Title: Proteins in skin tape strips from healthy adult humans (1 to 237 of 951)

Adhesive tape stripping lifts off the outermost layers of the epidermis, mainly the cornified stratum corneum, without a biopsy. These strips come from healthy adult volunteers who served as controls in a study of atopic dermatitis and its treatment.

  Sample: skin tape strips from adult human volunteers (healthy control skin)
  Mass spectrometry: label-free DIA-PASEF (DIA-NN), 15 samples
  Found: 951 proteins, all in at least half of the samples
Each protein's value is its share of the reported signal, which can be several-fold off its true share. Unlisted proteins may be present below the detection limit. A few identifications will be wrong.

  KRT1 Keratin, type II cytoskeletal 1: 9.8%
  KRT10 Keratin, type I cytoskeletal 10: 8.7%
  KRT2 Keratin, type II cytoskeletal 2 epidermal: 6.1%
  KRT14 Keratin, type I cytoskeletal 14: 5%
  BLMH Bleomycin hydrolase: 3.5%
  KRT5 Keratin, type II cytoskeletal 5: 3.4%
  CSTA Cystatin-A: 3.1%
  CASP14 Caspase-14: 2.3%
  KRT77 Keratin, type II cytoskeletal 1b: 1.9%
  KPLCE Protein KPLCE: 1.6%
  ARG1 Arginase-1: 1.5%
  S100A7 Protein S100-A7: 1.5%
  SERPINB12 Serpin B12: 1.4%
  AZGP1 Zinc-alpha-2-glycoprotein: 1.3%
  CDSN Corneodesmosin: 1.3%
  KPRP Keratinocyte proline-rich protein: 1.3%
  PSAP Prosaposin: 1.2%
  CAT Catalase: 0.9%
  TGM3 Protein-glutamine gamma-glutamyltransferase E: 0.89%
  SERPINA12 Serpin A12: 0.88%
  DSC1 Desmocollin-1: 0.85%
  GGCT Gamma-glutamylcyclotransferase: 0.78%
  CTSD Cathepsin D: 0.77%
  ASAH1 Acid ceramidase: 0.75%
  KRT78 Keratin, type II cytoskeletal 78: 0.73%
  ANXA2 Annexin A2: 0.73%
  FLG2 Filaggrin-2: 0.64%
  GAPDH Glyceraldehyde-3-phosphate dehydrogenase: 0.6%
  DCD Dermcidin: 0.56%
  TXN Thioredoxin: 0.55%
  DSG1 Desmoglein-1: 0.53%
  SERPINB7 Serpin B7: 0.5%
  HEXB Beta-hexosaminidase subunit beta: 0.47%
  PSAPL1 Proactivator polypeptide-like 1: 0.41%
  GSDMA Gasdermin-A: 0.41%
  LAMP2 Lysosome-associated membrane glycoprotein 2: 0.41%
  GGH Gamma-glutamyl hydrolase: 0.39%
  SERPINB3 Serpin B3: 0.39%
  HERC4 Probable E3 ubiquitin-protein ligase HERC4: 0.38%, detected in 14 of 15
  SOD1 Superoxide dismutase [Cu-Zn]: 0.38%
  IGHG2 Immunoglobulin heavy constant gamma 2: 0.37%
  PIP Prolactin-inducible protein: 0.36%
  CST6 Cystatin-M: 0.34%
  Immunoglobulin Immunoglobulin gamma-1 heavy chain: 0.32%
  A2ML1 Alpha-2-macroglobulin-like protein 1: 0.32%
  CPA4 Carboxypeptidase A4: 0.3%
  ALOX12B Arachidonate 12-lipoxygenase, 12R-type: 0.29%
  PSMA7 Proteasome subunit alpha type-7: 0.29%
  S100A8 Protein S100-A8: 0.29%
  RPS27A Ubiquitin-ribosomal protein eS31 fusion protein: 0.28%
  PSMA1 Proteasome subunit alpha type-1: 0.27%
  CREG1 Protein CREG1: 0.25%
  IL36G Interleukin-36 gamma: 0.24%
  DSC3 Desmocollin-3: 0.24%
  AGA N(4)-(beta-N-acetylglucosaminyl)-L-asparaginase: 0.23%
  PSMA6 Proteasome subunit alpha type-6: 0.23%
  TGM1 Protein-glutamine gamma-glutamyltransferase K: 0.22%
  GM2A Ganglioside GM2 activator: 0.22%
  APOD Apolipoprotein D: 0.22%
  ALB Albumin: 0.22%
  SYPL1 Synaptophysin-like protein 1: 0.21%
  CAPN1 Calpain-1 catalytic subunit: 0.21%
  TALDO1 Transaldolase: 0.21%
  KRT23 Keratin, type I cytoskeletal 23: 0.21%
  ALOXE3 Hydroperoxide isomerase ALOXE3: 0.2%
  HAL Histidine ammonia-lyase: 0.19%
  KRT72 Keratin, type II cytoskeletal 72: 0.18%
  KLK7 Kallikrein-7: 0.18%
  DNASE2 Deoxyribonuclease-2-alpha: 0.17%
  CTSH Pro-cathepsin H: 0.17%
  CTSA Lysosomal protective protein: 0.17%
  MYCBP2 E3 ubiquitin-protein ligase MYCBP2: 0.17%
  KRT80 Keratin, type II cytoskeletal 80: 0.17%
  NEU2 Sialidase-2: 0.17%
  KRT6B Keratin, type II cytoskeletal 6B: 0.16%
  GBA1 Lysosomal acid glucosylceramidase: 0.16%
  DPP7 Dipeptidyl peptidase 2: 0.16%
  CHI3L1 Chitinase-3-like protein 1: 0.16%
  SERPINB8 Serpin B8: 0.16%
  USP7 Ubiquitin carboxyl-terminal hydrolase 7: 0.16%
  LORICRIN Loricrin: 0.15%
  PARK7 Parkinson disease protein 7: 0.15%
  PRKDC DNA-dependent protein kinase catalytic subunit: 0.15%
  PSMB1 Proteasome subunit beta type-1: 0.15%
  PLEC Plectin: 0.15%
  PLBD1 Phospholipase B-like 1: 0.15%
  SGSH N-sulphoglucosamine sulphohydrolase: 0.15%
  LAMP1 Lysosome-associated membrane glycoprotein 1: 0.15%
  QPCT Glutaminyl-peptide cyclotransferase: 0.15%
  GSS Glutathione synthetase: 0.14%
  VCL Vinculin: 0.14%
  NCCRP1 F-box only protein 50: 0.14%
  KRT15 Keratin, type I cytoskeletal 15: 0.14%
  PSMA3 Proteasome subunit alpha type-3: 0.14%
  S100A14 Protein S100-A14: 0.13%
  PSMB2 Proteasome subunit beta type-2: 0.13%
  SDR9C7 Short-chain dehydrogenase/reductase family 9C member 7: 0.13%
  PSMB4 Proteasome subunit beta type-4: 0.13%
  PRCP Lysosomal Pro-X carboxypeptidase: 0.12%
  DSP Desmoplakin: 0.12%
  KLK8 Kallikrein-8: 0.12%
  SCPEP1 Retinoid-inducible serine carboxypeptidase: 0.12%
  PSMA2 Proteasome subunit alpha type-2: 0.12%
  PKM Pyruvate kinase PKM: 0.12%
  SBSN Suprabasin: 0.12%
  GLRX Glutaredoxin-1: 0.12%
  ECM1 Extracellular matrix protein 1: 0.12%
  ME1 NADP-dependent malic enzyme: 0.12%
  LYZ Lysozyme C: 0.11%
  LCP1 Plastin-2: 0.11%
  PSMA4 Proteasome subunit alpha type-4: 0.11%
  C11orf54 Ester hydrolase C11orf54: 0.11%
  PLD3 5'-3' exonuclease PLD3: 0.11%
  KLK5 Kallikrein-5: 0.11%
  ACTB/ACTG1 Actin, cytoplasmic 1: 0.11%
  MACF1 Microtubule-actin cross-linking factor 1, isoforms 1/2/3/4/5: 0.11%, detected in 14 of 15
  FLNB Filamin-B: 0.11%
  RAB10 Ras-related protein Rab-10: 0.1%
  DMKN Dermokine: 0.1%
  CAMK2D Calcium/calmodulin-dependent protein kinase type II subunit delta: 0.1%
  S100A9 Protein S100-A9: 0.1%
  FLNA Filamin-A: 0.1%
  HSD17B4 Peroxisomal multifunctional enzyme type 2: 0.1%
  FLG Filaggrin: 0.098%
  KRT17 Keratin, type I cytoskeletal 17: 0.097%
  ALDH7A1 Alpha-aminoadipic semialdehyde dehydrogenase: 0.096%
  PRDX1 Peroxiredoxin-1: 0.094%
  PSMB7 Proteasome subunit beta type-7: 0.093%
  EIF6 Eukaryotic translation initiation factor 6: 0.091%
  LCN1 Lipocalin-1: 0.086%
  AHNAK Neuroblast differentiation-associated protein AHNAK: 0.086%
  IMPA2 Inositol monophosphatase 2: 0.086%
  LY6G6C Lymphocyte antigen 6 complex locus protein G6c: 0.086%
  ALAD Delta-aminolevulinic acid dehydratase: 0.085%
  NCSTN Nicastrin: 0.085%
  CAPNS2 Calpain small subunit 2: 0.084%
  SLURP2 Secreted Ly-6/uPAR domain-containing protein 2: 0.083%
  DDB1 DNA damage-binding protein 1: 0.081%
  JUP Junction plakoglobin: 0.081%
  NUDT5 ADP-sugar pyrophosphatase: 0.081%
  SERPINB2 Plasminogen activator inhibitor 2: 0.08%
  DCXR L-xylulose reductase: 0.08%
  TMED10 Transmembrane emp24 domain-containing protein 10: 0.079%
  CTSV Cathepsin L2: 0.078%
  LYPLA1 Acyl-protein thioesterase 1: 0.077%
  CUTA Protein CutA: 0.076%
  GPLD1 Phosphatidylinositol-glycan-specific phospholipase D: 0.075%
  PEBP1 Phosphatidylethanolamine-binding protein 1: 0.075%
  FUCA1 Tissue alpha-L-fucosidase: 0.074%
  KLK11 Kallikrein-11: 0.073%
  GDPD3 Lysophospholipase D GDPD3: 0.072%
  PSMB5 Proteasome subunit beta type-5: 0.072%
  RO60 RNA-binding protein RO60: 0.069%
  SELENBP1 Methanethiol oxidase: 0.069%
  CPNE3 Copine-3: 0.065%
  CTSC Dipeptidyl peptidase 1: 0.064%
  CYCS Cytochrome c: 0.064%
  CTSB Cathepsin B: 0.064%
  ASPRV1 Retroviral-like aspartic protease 1: 0.064%
  PSMB6 Proteasome subunit beta type-6: 0.063%
  IMPA1 Inositol monophosphatase 1: 0.063%
  COX7A2 Cytochrome c oxidase subunit 7A2, mitochondrial: 0.062%, detected in 14 of 15
  NAGA Alpha-N-acetylgalactosaminidase: 0.061%
  GOT1 Aspartate aminotransferase, cytoplasmic: 0.061%
  MANF Mesencephalic astrocyte-derived neurotrophic factor: 0.061%
  STS Steryl-sulfatase: 0.06%
  PSPH Phosphoserine phosphatase: 0.06%
  QSOX1 Sulfhydryl oxidase 1: 0.06%
  SERPINB6 Serpin B6: 0.06%
  PSMA5 Proteasome subunit alpha type-5: 0.059%
  SCGB1D2 Secretoglobin family 1D member 2: 0.059%
  LGALS3BP Galectin-3-binding protein: 0.057%
  SSR1 Translocon-associated protein subunit alpha: 0.057%
  GPHN Gephyrin: 0.057%
  GPT Alanine aminotransferase 1: 0.056%
  COPB2 Coatomer subunit beta': 0.056%
  IDH1 Isocitrate dehydrogenase [NADP] cytoplasmic: 0.056%
  CPM Carboxypeptidase M: 0.055%
  GSN Gelsolin: 0.055%
  DTD1 D-aminoacyl-tRNA deacylase 1: 0.055%
  ANXA7 Annexin A7: 0.053%
  NAXE NAD(P)H-hydrate epimerase: 0.053%
  GMPR2 GMP reductase 2: 0.052%
  CALML5 Calmodulin-like protein 5: 0.052%
  UPF2 Regulator of nonsense transcripts 2: 0.051%
  GLB1 Beta-galactosidase: 0.051%
  MGST2 Microsomal glutathione S-transferase 2: 0.05%
  KRT34 Keratin, type I cuticular Ha4: 0.05%
  H2BC12/H2BC12L/H2BC5/… Histone H2B type 1-K: 0.05%
  KRT19 Keratin, type I cytoskeletal 19: 0.05%
  APEH Acylamino-acid-releasing enzyme: 0.05%
  SCARB2 Lysosome membrane protein 2: 0.05%
  HBB Hemoglobin subunit beta: 0.049%
  PKP1 Plakophilin-1: 0.049%
  KLK9 Kallikrein-9: 0.048%
  AP2A1 AP-2 complex subunit alpha-1: 0.048%, detected in 14 of 15
  FABP5 Fatty acid-binding protein 5: 0.048%
  KLK10 Kallikrein-10: 0.048%
  PNP Purine nucleoside phosphorylase: 0.048%
  CYFIP2 Cytoplasmic FMR1-interacting protein 2: 0.047%, detected in 14 of 15
  IMPDH2 Inosine-5'-monophosphate dehydrogenase 2: 0.046%
  ERLIN2 Erlin-2: 0.046%
  TOLLIP Toll-interacting protein: 0.046%
  LGALS7 Galectin-7: 0.046%
  CKMT1A Creatine kinase U-type, mitochondrial: 0.046%, detected in 14 of 15
  CSTB Cystatin-B: 0.046%
  WFDC12 WAP four-disulfide core domain protein 12: 0.045%, detected in 11 of 15
  SPRR1B/SPRR1A Cornifin-B: 0.044%
  ALDOA Fructose-bisphosphate aldolase A: 0.044%
  S100A16 Protein S100-A16: 0.043%
  GSR Glutathione reductase, mitochondrial: 0.043%
  YOD1 Ubiquitin thioesterase OTU1: 0.043%
  HSPA2 Heat shock-related 70 kDa protein 2: 0.043%
  PAICS Bifunctional phosphoribosylaminoimidazole carboxylase/phosphoribosylaminoimidazole succinocarboxamide synthetase: 0.042%
  ARHGAP29 Rho GTPase-activating protein 29: 0.041%
  GNS N-acetylglucosamine-6-sulfatase: 0.041%
  VWA5A von Willebrand factor A domain-containing protein 5A: 0.04%
  GNAS Guanine nucleotide-binding protein G(s) subunit alpha isoforms short: 0.04%
  GRN Progranulin: 0.039%
  TUFT1 Tuftelin: 0.039%, detected in 14 of 15
  DLST Dihydrolipoyllysine-residue succinyltransferase component of 2-oxoglutarate dehydrogenase complex, mitochondrial: 0.039%
  MDH2 Malate dehydrogenase, mitochondrial: 0.039%
  PCYOX1 Prenylcysteine oxidase 1: 0.038%
  FAHD1 Oxaloacetate tautomerase FAHD1, mitochondrial: 0.038%
  CLN5 Bis(monoacylglycero)phosphate synthase CLN5: 0.038%
  H4C1 Histone H4: 0.038%
  SPINK5 Serine protease inhibitor Kazal-type 5: 0.038%
  EVPL Envoplakin: 0.037%
  RAB5A Ras-related protein Rab-5A: 0.037%
  PLCXD1 PI-PLC X domain-containing protein 1: 0.037%
  SSR4 Translocon-associated protein subunit delta: 0.037%
  MYH9 Myosin-9: 0.037%
  TMED9 Transmembrane emp24 domain-containing protein 9: 0.037%
  SERPINB13 Serpin B13: 0.036%
  HEXA Beta-hexosaminidase subunit alpha: 0.036%
  GAA Lysosomal alpha-glucosidase: 0.036%
  HSPA8 Heat shock cognate 71 kDa protein: 0.035%

Keratins 1, 10 and 2 lead the list, as expected for cornified epidermis. Near them are the filaggrin-processing enzymes caspase-14 and bleomycin hydrolase, along with cystatin A and corneodesmosin. Sweat proteins such as dermcidin and prolactin-inducible protein are also picked up from the skin surface.